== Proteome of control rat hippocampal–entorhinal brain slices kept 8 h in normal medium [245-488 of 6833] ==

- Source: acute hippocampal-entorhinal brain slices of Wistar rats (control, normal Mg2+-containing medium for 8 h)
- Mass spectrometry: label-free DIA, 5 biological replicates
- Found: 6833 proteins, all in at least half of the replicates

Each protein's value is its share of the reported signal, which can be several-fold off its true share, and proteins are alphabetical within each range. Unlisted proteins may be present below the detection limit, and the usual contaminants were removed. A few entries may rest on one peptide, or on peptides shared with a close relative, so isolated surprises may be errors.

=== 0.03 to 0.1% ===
- A0A8I6AAX9 – Microsomal glutathione S-transferase 3
- A0A8I6AKU6 – NADH dehydrogenase [ubiquinone] iron-sulfur protein 5
- A0A8I6AQI9 – Elongation factor 1-alpha
- AABR07071101.1
- Abcb10
- Acat1
- Acp1
- Actn4
- Actr1a
- Actr2
- Actr3
- Add1
- Ahcyl1
- Akr1a1
- Akr1b1
- Aldh5a1
- Ank2
- Anxa5
- Ap2b1
- Ap2m1
- Ap2s1
- Arglu1
- Arpc5l
- Atp1b2
- Atp2a2
- Atp2b2
- Atp5f1e
- Atp5mg
- Atp5mk
- Atp6v1c1
- Atp6v1g2
- Atp6v1h
- Baiap2
- Bcan
- Bdh1
- Bin1
- Cadps
- Calb1
- Calr
- Camkv
- Cand1
- Canx
- Cap2
- Capza1
- Capza2
- Capzb
- Cct3
- Cct8
- Cd81
- Cdc42
- Cend1
- Cldn11
- Cltb
- Cnrip1
- Coro1a
- Cox5a
- Cox5b
- Cpne5
- Cpne6
- Crym
- Cyc1
- Cyfip1
- Cyfip2
- Cyrib
- D3ZZ21 – NADH dehydrogenase [ubiquinone] 1 beta subcomplex subunit 6
- Dbi
- Dbn1
- Ddah1
- Dlst
- Dnaja1
- Dnajc6
- Dnm1l
- Dop1b
- Dpysl5
- Dynll1
- Eef1a2
- Eef1g
- Eef2
- Eif4a1
- Eno3
- ENSRNOG00000066938
- Ephb6
- Erp29
- Ezr
- F1M6Q2 – Ciliary rootlet coiled-coil, rootletin
- F7EYB9 – Oligodendrocyte-myelin glycoprotein
- Fabp5
- Fkbp1a
- Gad2
- Glo1
- Gls
- Gmfb
- Gna11
- Gnai1
- Gnaq
- Gpm6b
- Gstm2
- Gstp1
- Hibch
- Hint1
- Hkdc1
- Hnrnpd
- Hnrnpk
- Hsp90b1
- Hspa1l
- Hspa4
- Hspa5
- Hspa9
- Hsph1
- Htt
- Idh3B
- Immt
- Impa1
- Lamc3
- Lancl1
- Lgi1
- Lmo7
- Lsamp
- Ly6h
- M0RB63 – NADH dehydrogenase [ubiquinone] 1 alpha subcomplex subunit 3
- Maoa
- Map1b
- Map1lc3a
- Map2k2
- Map6
- Map7d1
- Mapk1
- Marcks
- Mobp
- Mt-co2
- Napb
- Napg
- Nars2
- Ncan
- Ndufa10
- Ndufb10
- Ndufb11
- Ndufs2
- Ndufs3
- Ndufs7
- Ndufs8
- Ndufv1
- Necap1
- Nipsnap1
- Nme1
- Npepps
- Nras
- Nrgn
- Ogdh
- Otub1
- Oxct1
- P11517 – Hemoglobin subunit beta-2
- Pafah1b2
- Palm
- Park7
- Pcbp2
- Pdia3
- Pdxp
- Pea15
- Pfkp
- Pfn1
- Pfn2
- Phb1
- Phb2
- Pik3r1
- Polr3d
- Ppp1cb
- Ppp2cb
- Ppp2r1a
- Ppp3r1
- Prdx3
- Prelp
- Prkacb
- Prkar2b
- Prkcg
- Psat1
- Psd3
- Ptprz1
- Pura
- Pygm
- Q4JFW1 – RNA-directed DNA polymerase
- Q5PQZ9 – NADH dehydrogenase [ubiquinone] 1 subunit C2
- Q7TQ88 – Ac1075
- Q924Y3 – Claudin
- Rab11b
- Rab1A
- Rab2a
- Rab5a
- Rab6a
- Rab7a
- Ran
- Raph1
- Rhoa
- Rhob
- Rhoc
- Rpl18
- Rps16
- Rps18
- Rps2-ps42
- Rps25
- Rps6
- Rps9
- Rpsa
- Rtn4
- Sdha
- Sdhb
- Septin3
- Septin5
- Sfxn3
- Sh3pxd2b
- Sirpa
- Slc12a5
- Slc17a6
- Slc17a7
- Slc25a13
- Slc3a2
- Slc6a11
- Slc8a2
- Sod2
- Sptbn2
- Stip1
- Sucla2
- Suclg1
- Synj1
- Syt5
- Tagln3
- Tbc1d8b
- Tcp1
- Tkt
- Tmem65
- Tnr
- Tomm70
- Tpm1
- Tubal3
- Ubcl1
- Ubl3
- Upf2
- Uqcr10
- Uqcrq
- Usp5
- Vcp
- Vps35
- Wdr1
- Zc3h18